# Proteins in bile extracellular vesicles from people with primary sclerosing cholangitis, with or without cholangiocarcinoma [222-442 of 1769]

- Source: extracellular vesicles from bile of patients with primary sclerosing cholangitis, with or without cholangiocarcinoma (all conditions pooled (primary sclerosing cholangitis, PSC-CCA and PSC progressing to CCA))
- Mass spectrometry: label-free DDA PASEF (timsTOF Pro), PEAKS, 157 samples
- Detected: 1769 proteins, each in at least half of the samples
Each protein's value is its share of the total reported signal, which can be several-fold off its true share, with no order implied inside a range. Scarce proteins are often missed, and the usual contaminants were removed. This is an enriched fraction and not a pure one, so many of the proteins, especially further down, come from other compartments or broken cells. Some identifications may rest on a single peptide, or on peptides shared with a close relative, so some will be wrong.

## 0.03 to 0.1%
symbol	accession	description	usual_location
ANXA11	P50995	Annexin A11	cytoplasm and melanosome
ANXA7	P20073	Annexin A7	
ATP5PF	P18859	ATP synthase peripheral stalk subunit F6, mitochondrial	mitochondrion
CELA2A	P08217	Chymotrypsin-like elastase family member 2A	secreted
HK1	P19367	Hexokinase-1	mitochondrion and cytoplasm
IGHV3-64D	A0A0J9YX35	Immunoglobulin heavy variable 3-64D	secreted and cell membrane
LRP1	Q07954	Prolow-density lipoprotein receptor-related protein 1	cell membrane and membrane
MYH14	Q7Z406	Myosin-14	
NDUFV1	P49821	NADH dehydrogenase [ubiquinone] flavoprotein 1, mitochondrial	mitochondrion
PCCA	P05165	Propionyl-CoA carboxylase alpha chain, mitochondrial	mitochondrion
PDIA3	P30101	Protein disulfide-isomerase A3	endoplasmic reticulum and melanosome
SCARB2	Q14108	Lysosome membrane protein 2	lysosome
SLC5A1	P13866	Sodium/glucose cotransporter 1	apical cell membrane
TLN1	Q9Y490	Talin-1	cell projection and ruffle membrane
TMED7	Q9Y3B3	Transmembrane emp24 domain-containing protein 7	endoplasmic reticulum and Golgi
VCAN	P13611	Versican core protein	secreted and extracellular space
VIL1	P09327	Villin-1	cytoplasm and cytoskeleton
XRCC6	P12956	X-ray repair cross-complementing protein 6	nucleus and chromosome

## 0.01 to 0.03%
gene	accession	description	usual_location
ACE	P12821	Angiotensin-converting enzyme	cell membrane and cytoplasm
ACE2	Q9BYF1	Angiotensin-converting enzyme 2	secreted and cell membrane
ACTR2	P61160	Actin-related protein 2	cytoplasm and cytoskeleton
ALDH16A1	Q8IZ83	Aldehyde dehydrogenase family 16 member A1	
ALDH1A1	P00352	Aldehyde dehydrogenase 1A1	cytoplasm and cytosol
ALDOA	P04075	Fructose-bisphosphate aldolase A	cytoplasm and myofibril
ALDOB	P05062	Fructose-bisphosphate aldolase B	cytoplasm and cytosol
ALOX5AP	P20292	Arachidonate 5-lipoxygenase-activating protein	nucleus and endoplasmic reticulum
ALPI	P09923	Intestinal-type alkaline phosphatase	cell membrane
ANXA1	P04083	Annexin A1	nucleus and cytoplasm
ANXA13	P27216	Annexin A13	apical cell membrane and cell membrane
ANXA5	P08758	Annexin A5	
ANXA6	P08133	Annexin A6	cytoplasm and melanosome
APCS	P02743	Serum amyloid P-component	secreted
APMAP	Q9HDC9	Adipocyte plasma membrane-associated protein	membrane
APOC3	P02656	Apolipoprotein C-III	secreted
APOH	P02749	Beta-2-glycoprotein 1	secreted
ARFGEF2	Q9Y6D5	Brefeldin A-inhibited guanine nucleotide-exchange protein 2	cytoplasm and membrane
ARRDC1	Q8N5I2	Arrestin domain-containing protein 1	cell membrane
ASL	P04424	Argininosuccinate lyase	
ATP2A3	Q93084	Sarcoplasmic/endoplasmic reticulum calcium ATPase 3	nucleus and endoplasmic reticulum
ATP5F1C	P36542	ATP synthase F(1) complex subunit gamma, mitochondrial	mitochondrion
ATP5PB	P24539	ATP synthase peripheral stalk subunit b, mitochondrial	mitochondrion
ATP8B1	O43520	Phospholipid-transporting ATPase IC	cell membrane and apical cell membrane
BAIAP2L1	Q9UHR4	BAR/IMD domain-containing adapter protein 2-like 1	cytoplasm and cytoskeleton
BLVRA	P53004	Biliverdin reductase A	cytoplasm and cytosol
BPIFB1	Q8TDL5	BPI fold-containing family B member 1	secreted
C1QB	P02746	Complement C1q subcomponent subunit B	secreted and cell surface
C1QC	P02747	Complement C1q subcomponent subunit C	secreted and cell surface
C1R	P00736	Complement C1r subcomponent	secreted and cell surface
C1S	P09871	Complement C1s subcomponent	secreted and cell surface
CA4	P22748	Carbonic anhydrase 4	cell membrane
CAT	P04040	Catalase	peroxisome
CBR1	P16152	Carbonyl reductase [NADPH] 1	cytoplasm
CCT7	Q99832	T-complex protein 1 subunit eta	cytoplasm
CD14	P08571	Monocyte differentiation antigen CD14	cell membrane and secreted
CD151	P48509	CD151 antigen	cell membrane
CD55	P08174	Complement decay-accelerating factor	cell membrane and secreted
CD63	P08962	CD63 antigen	cell membrane and lysosome
CDHR2	Q9BYE9	Cadherin-related family member 2	apical cell membrane and cell projection
CEACAM7	Q14002	Cell adhesion molecule CEACAM7	cell membrane and apical cell membrane
CELA3A	P09093	Chymotrypsin-like elastase family member 3A	
CFB	P00751	Complement factor B	secreted and cell surface
CFI	P05156	Complement factor I	secreted and extracellular space
CLIC1	O00299	Chloride intracellular channel protein 1	nucleus and cytoplasm
CNP	P09543	2',3'-cyclic-nucleotide 3'-phosphodiesterase	membrane and melanosome
COPB1	P53618	Coatomer subunit beta	cytoplasm and Golgi
CORO1A	P31146	Coronin-1A	cytoplasm and cytoskeleton
CPA1	P15085	Carboxypeptidase A1	secreted
CPNE3	O75131	Copine-3	nucleus and cytoplasm
CPT1A	P50416	Carnitine O-palmitoyltransferase 1, liver isoform	mitochondrion
CS	O75390	Citrate synthase, mitochondrial	mitochondrion
CTNND1	O60716	Catenin delta-1	cell junction and adherens junction
CTRC	Q99895	Chymotrypsin-C	
CTSD	P07339	Cathepsin D	lysosome and melanosome
CYB5R3	P00387	NADH-cytochrome b5 reductase 3	endoplasmic reticulum and mitochondrion
CYFIP1	Q7L576	Cytoplasmic FMR1-interacting protein 1	cytoplasm and perinuclear region
DAD1	P61803	Dolichyl-diphosphooligosaccharide--protein glycosyltransferase subunit DAD1	endoplasmic reticulum
DARS1	P14868	Aspartate--tRNA ligase, cytoplasmic	cytoplasm and cytosol
DDOST	P39656	Dolichyl-diphosphooligosaccharide--protein glycosyltransferase 48 kDa subunit	endoplasmic reticulum
DEFA1	P59665	Neutrophil defensin 1	secreted
DHRS7	Q9Y394	Dehydrogenase/reductase SDR family member 7	endoplasmic reticulum
DLAT	P10515	Dihydrolipoyllysine-residue acetyltransferase component of pyruvate dehydrogenase complex, mitochondrial	mitochondrion
DLST	P36957	Dihydrolipoyllysine-residue succinyltransferase component of 2-oxoglutarate dehydrogenase complex, mitochondrial	mitochondrion and nucleus
DNAJC13	O75165	DnaJ homolog subfamily C member 13	early endosome and early endosome membrane
DOCK2	Q92608	Dedicator of cytokinesis protein 2	endomembrane system and cytoplasm
DPEP1	P16444	Dipeptidase 1	apical cell membrane and cell projection
ECM1	Q16610	Extracellular matrix protein 1	secreted and extracellular space
EIF3A	Q14152	Eukaryotic translation initiation factor 3 subunit A	cytoplasm
EML4	Q9HC35	Echinoderm microtubule-associated protein-like 4	cytoplasm and cytoskeleton
EPHX1	P07099	Epoxide hydrolase 1	microsome membrane and endoplasmic reticulum
EPS8L1	Q8TE68	Epidermal growth factor receptor kinase substrate 8-like protein 1	cytoplasm
EPX	P11678	Eosinophil peroxidase	cytoplasmic granule
ERMP1	Q7Z2K6	Endoplasmic reticulum metallopeptidase 1	endoplasmic reticulum
ERP44	Q9BS26	Endoplasmic reticulum resident protein 44	endoplasmic reticulum
FH	P07954	Fumarate hydratase, mitochondrial	mitochondrion and cytoplasm
FLOT2	Q14254	Flotillin-2	cell membrane and membrane
G6PD	P11413	Glucose-6-phosphate 1-dehydrogenase	cytoplasm and cytosol
GAPDH	P04406	Glyceraldehyde-3-phosphate dehydrogenase	cytoplasm and cytosol
GCLC	P48506	Glutamate--cysteine ligase catalytic subunit	
GDI2	P50395	Rab GDP dissociation inhibitor beta	cytoplasm and membrane
GLB1	P16278	Beta-galactosidase	lysosome and cytoplasm
GLUD1	P00367	Glutamate dehydrogenase 1, mitochondrial	mitochondrion and endoplasmic reticulum
GNAS	Q5JWF2	Guanine nucleotide-binding protein G(s) subunit alpha isoforms XLas	cell membrane and apical cell membrane
GOLIM4	O00461	Golgi integral membrane protein 4	Golgi and endosome membrane
GSN	P06396	Gelsolin	cytoplasm and cytoskeleton
GYG1	P46976	Glycogenin-1	cytoplasm and nucleus
HBD	P02042	Hemoglobin subunit delta	
HBG1	P69891	Hemoglobin subunit gamma-1	
HNRNPUL2	Q1KMD3	Heterogeneous nuclear ribonucleoprotein U-like protein 2	nucleus
HSD17B11	Q8NBQ5	Estradiol 17-beta-dehydrogenase 11	endoplasmic reticulum and lipid droplet
HUWE1	Q7Z6Z7	E3 ubiquitin-protein ligase HUWE1	cytoplasm and nucleus
IDH1	O75874	Isocitrate dehydrogenase [NADP] cytoplasmic	cytoplasm and cytosol
IGFALS	P35858	Insulin-like growth factor-binding protein complex acid labile subunit	secreted and extracellular space
IGHA2	P01877	Immunoglobulin heavy constant alpha 2	secreted and cell membrane
IGHG1	P01857	Immunoglobulin heavy constant gamma 1	secreted and cell membrane
IGHV3-15	A0A0B4J1V0	Immunoglobulin heavy variable 3-15	secreted and cell membrane
IGHV3-7	P01780	Immunoglobulin heavy variable 3-7	secreted and cell membrane
IGKV3-20	P01619	Immunoglobulin kappa variable 3-20	secreted and cell membrane
IGLL5	B9A064	Immunoglobulin lambda-like polypeptide 5	secreted
IMMT	Q16891	MICOS complex subunit MIC60	mitochondrion
ITGA2	P17301	Integrin alpha-2	membrane
ITGAV	P06756	Integrin alpha-V	cell membrane and cell junction
ITIH1	P19827	Inter-alpha-trypsin inhibitor heavy chain H1	secreted
ITIH2	P19823	Inter-alpha-trypsin inhibitor heavy chain H2	secreted
ITPR3	Q14573	Inositol 1,4,5-trisphosphate-gated calcium channel ITPR3	endoplasmic reticulum and cytoplasmic vesicle
KIF5B	P33176	Kinesin-1 heavy chain	cytoplasm and cytoskeleton
KNG1	P01042	Kininogen-1	secreted and extracellular space
LARS1	Q9P2J5	Leucine--tRNA ligase, cytoplasmic	cytoplasm
LCT	P09848	Lactase/phlorizin hydrolase	apical cell membrane
LDHA	P00338	L-lactate dehydrogenase A chain	cytoplasm
LGALS4	P56470	Galectin-4	
LNPEP	Q9UIQ6	Leucyl-cystinyl aminopeptidase	cell membrane and secreted
LPA	P08519	Apolipoprotein(a)	
LRBA	P50851	Lipopolysaccharide-responsive and beige-like anchor protein	cell membrane and endoplasmic reticulum
LRPPRC	P42704	Leucine-rich PPR motif-containing protein, mitochondrial	mitochondrion and nucleus
LTA4H	P09960	Leukotriene A-4 hydrolase	cytoplasm
LUM	P51884	Lumican	secreted and extracellular space
LYN	P07948	Tyrosine-protein kinase Lyn	cell membrane and nucleus
MAOA	P21397	Amine oxidase [flavin-containing] A	mitochondrion
MCCC2	Q9HCC0	Methylcrotonoyl-CoA carboxylase beta chain, mitochondrial	mitochondrion
MEP1A	Q16819	Meprin A subunit alpha	membrane
MGAM2	Q2M2H8	Probable maltase-glucoamylase 2	membrane
MPP1	Q00013	55 kDa erythrocyte membrane protein	cell membrane and cell projection
MSN	P26038	Moesin	cell membrane and cytoplasm
MUC16	Q8WXI7	Mucin-16	cell membrane and secreted
MUC3A	Q02505	Mucin-3A	membrane and secreted
MYL6	P60660	Myosin light polypeptide 6	
MYO6	Q9UM54	Unconventional myosin-VI	Golgi and nucleus
NDUFB11	Q9NX14	NADH dehydrogenase [ubiquinone] 1 beta subcomplex subunit 11, mitochondrial	mitochondrion
NDUFS1	P28331	NADH-ubiquinone oxidoreductase 75 kDa subunit, mitochondrial	mitochondrion
NNT	Q13423	NAD(P) transhydrogenase, mitochondrial	mitochondrion
OLA1	Q9NTK5	Obg-like ATPase 1	cytoplasm and nucleus
PALS2	Q9NZW5	Protein PALS2	membrane
PCYOX1	Q9UHG3	Prenylcysteine oxidase 1	lysosome
PDHA1	P08559	Pyruvate dehydrogenase E1 component subunit alpha, somatic form, mitochondrial	mitochondrion
PFKL	P17858	ATP-dependent 6-phosphofructokinase, liver type	cytoplasm
PFKP	Q01813	ATP-dependent 6-phosphofructokinase, platelet type	cytoplasm
PLCG2	P16885	1-phosphatidylinositol 4,5-bisphosphate phosphodiesterase gamma-2	membrane raft
PPIB	P23284	Peptidyl-prolyl cis-trans isomerase B	virion and endoplasmic reticulum
PRDX1	Q06830	Peroxiredoxin-1	cytoplasm and melanosome
PRKCD	Q05655	Protein kinase C delta type	cytoplasm and perinuclear region
PROS1	P07225	Vitamin K-dependent protein S	secreted
PSMA1	P25786	Proteasome subunit alpha type-1	cytoplasm and nucleus
PSMA4	P25789	Proteasome subunit alpha type-4	cytoplasm and nucleus
PSMA6	P60900	Proteasome subunit alpha type-6	cytoplasm and nucleus
PSMA7	O14818	Proteasome subunit alpha type-7	cytoplasm and nucleus
PSMB2	P49721	Proteasome subunit beta type-2	cytoplasm and nucleus
PSMC1	P62191	26S proteasome regulatory subunit 4	cytoplasm and nucleus
PSMC2	P35998	26S proteasome regulatory subunit 7	cytoplasm
PSMC6	P62333	26S proteasome regulatory subunit 10B	cytoplasm and nucleus
PSMD1	Q99460	26S proteasome non-ATPase regulatory subunit 1	
PSMD6	Q15008	26S proteasome non-ATPase regulatory subunit 6	
PYGB	P11216	Glycogen phosphorylase, brain form	
QARS1	P47897	Glutamine--tRNA ligase	cytoplasm and cytosol
RAB27B	O00194	Ras-related protein Rab-27B	membrane and late endosome
RDX	P35241	Radixin	cell membrane and cytoplasm
RPL13	P26373	Large ribosomal subunit protein eL13	cytoplasm
RPL7A	P62424	Large ribosomal subunit protein eL8	cytoplasm
RPN2	P04844	Dolichyl-diphosphooligosaccharide--protein glycosyltransferase subunit 2	endoplasmic reticulum
RPS2	P15880	Small ribosomal subunit protein uS5	cytoplasm and nucleus
RPS27A	P62979	Ubiquitin-ribosomal protein eS31 fusion protein	cytoplasm and nucleus
RPS3	P23396	Small ribosomal subunit protein uS3	cytoplasm and nucleus
RPS4X	P62701	Small ribosomal subunit protein eS4, X isoform	cytoplasm and nucleus
RTCB	Q9Y3I0	RNA-splicing ligase RtcB homolog	nucleus and cytoplasm
RTN3	O95197	Reticulon-3	endoplasmic reticulum and Golgi
RUVBL2	Q9Y230	RuvB-like 2	nucleus and nucleoplasm
S100A9	P06702	Protein S100-A9	secreted and cytoplasm
SAA4	P35542	Serum amyloid A-4 protein	secreted
SAMHD1	Q9Y3Z3	Deoxynucleoside triphosphate triphosphohydrolase SAMHD1	nucleus and chromosome
SDCBP	O00560	Syntenin-1	cell junction and focal adhesion
SERPINA5	P05154	Plasma serine protease inhibitor	secreted and extracellular space
SERPINA6	P08185	Corticosteroid-binding globulin	secreted
SERPINB1	P30740	Leukocyte elastase inhibitor	secreted and cytoplasm
SERPINB6	P35237	Serpin B6	cytoplasm
SERPINC1	P01008	Antithrombin-III	secreted and extracellular space
SLC12A2	P55011	Solute carrier family 12 member 2	basolateral cell membrane
SNRNP200	O75643	U5 small nuclear ribonucleoprotein 200 kDa helicase	nucleus
SRI	P30626	Sorcin	cytoplasm and sarcoplasmic reticulum membrane
STAT1	P42224	Signal transducer and activator of transcription 1-alpha/beta	cytoplasm and nucleus
STT3A	P46977	Dolichyl-diphosphooligosaccharide--protein glycosyltransferase subunit STT3A	endoplasmic reticulum
STT3B	Q8TCJ2	Dolichyl-diphosphooligosaccharide--protein glycosyltransferase subunit STT3B	endoplasmic reticulum
TALDO1	P37837	Transaldolase	nucleus and cytoplasm
TEP1	Q99973	Telomerase protein component 1	nucleus and chromosome
TM9SF3	Q9HD45	Transmembrane 9 superfamily member 3	membrane
TMC4	Q7Z404	Voltage-gated chloride channel TMC4	membrane
TMED9	Q9BVK6	Transmembrane emp24 domain-containing protein 9	endoplasmic reticulum and Golgi
TMPRSS6	Q8IU80	Transmembrane protease serine 6	cell membrane
TUBB	P07437	Tubulin beta chain	cytoplasm and cytoskeleton
TUFM	P49411	Elongation factor Tu, mitochondrial	mitochondrion
UBA1	P22314	Ubiquitin-like modifier-activating enzyme 1	cytoplasm and mitochondrion
UFL1	O94874	E3 UFM1-protein ligase 1	endoplasmic reticulum and cytoplasm
UGDH	O60701	UDP-glucose 6-dehydrogenase	
UQCRB	P14927	Cytochrome b-c1 complex subunit 7	mitochondrion
UQCRC2	P22695	Cytochrome b-c1 complex subunit 2, mitochondrial	mitochondrion
UQCRFS1	P47985	Cytochrome b-c1 complex subunit Rieske, mitochondrial	mitochondrion
USO1	O60763	General vesicular transport factor p115	cytoplasm and cytosol
USP9X	Q93008	Ubiquitin carboxyl-terminal hydrolase 9X	cytoplasm and cytosol
VARS1	P26640	Valine--tRNA ligase	
VPS35	Q96QK1	Vacuolar protein sorting-associated protein 35	cytoplasm and membrane
XPO7	Q9UIA9	Exportin-7	cytoplasm and nucleus
YWHAH	Q04917	14-3-3 protein eta	
ZMPSTE24	O75844	CAAX prenyl protease 1 homolog	endoplasmic reticulum and nucleus